Title: Protocatechualdehyde

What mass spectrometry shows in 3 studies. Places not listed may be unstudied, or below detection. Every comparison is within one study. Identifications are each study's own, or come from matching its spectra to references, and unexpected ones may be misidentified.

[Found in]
mother bulb (Corydalis yanhusuo) | 1 study
son bulb (Corydalis yanhusuo) | 1 study
fruit (Eriobotrya japonica) | 1 study
feces (Homo sapiens) | 1 study